# Rattus norvegicus Haao, 3-hydroxyanthranilate 3,4-dioxygenase

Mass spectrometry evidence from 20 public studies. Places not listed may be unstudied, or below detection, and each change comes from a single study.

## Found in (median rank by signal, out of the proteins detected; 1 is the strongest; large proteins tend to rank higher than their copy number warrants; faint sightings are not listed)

  urine: #190 of 1900 (1 study)
  liver: #240 of 3000 (14 studies, middle half 180 to 340)
  primary hepatocytes: #230 of 2200 (1 study)
  kidney: #340 of 4000 (6 studies, 250 to 1200)
  lung: #540 of 5100 (1 study)
  kidney tubules: #580 of 5900 (1 study)
  glomerulus: #1400 of 6200 (1 study)

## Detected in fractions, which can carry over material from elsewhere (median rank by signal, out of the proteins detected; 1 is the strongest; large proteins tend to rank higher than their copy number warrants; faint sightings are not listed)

  juxtamedullary renal cortex, depleted of abundant proteins: #86 of 1500 (1 study)
  outer renal cortex, depleted of abundant proteins: #120 of 1500 (1 study)
  primary hepatocytes, culture medium: #130 of 720 (1 study)
  liver, microsomes: #1100 of 5400 (1 study)

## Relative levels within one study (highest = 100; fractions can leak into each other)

  liver 100, kidney 78
  kidney 100, lung 73

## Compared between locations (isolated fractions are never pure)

  Rattus norvegicus; brain vs liver: quantified only in liver (n=3)
  Rattus norvegicus; kidney vs lung: 8.2× higher (n=8, technical repeats)
  Rattus norvegicus; tubules vs glomeruli, after ex vivo perifusion: 4.4× higher (n=3)
  Rattus norvegicus; skeletal muscle vs liver, both fresh frozen: 10× lower (n=4)
  Rattus norvegicus; testis vs liver, both fresh frozen: quantified only in liver frozen (n=4)
  Rattus norvegicus; testis vs kidney: quantified only in kidney (n=4)
  Rattus norvegicus; testis vs liver: quantified only in liver (n=3)